== ASR3 (Asr3p) in Candida albicans ==

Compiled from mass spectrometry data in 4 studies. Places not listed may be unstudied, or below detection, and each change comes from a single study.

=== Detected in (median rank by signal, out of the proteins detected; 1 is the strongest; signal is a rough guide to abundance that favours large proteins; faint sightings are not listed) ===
* cultured cells: no. 880 of 3600 (3 studies, 450 to 1600)
* bone marrow-derived macrophages (Mus musculus with Candida albicans): no. 3800 of 9300 (1 study)

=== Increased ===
* gid5 deletion vs wild type [Candida albicans cells]: 2.4× (n=3)
* gid4 deletion vs wild type, before copper stress [Candida albicans cells]: 2.3× (n=3)
* gid4 deletion vs wild type, 15 min copper stress [Candida albicans cells]: 1.9× (n=3)
* gid4 deletion vs wild type, 60 min copper stress [Candida albicans cells]: 1.7× (n=2)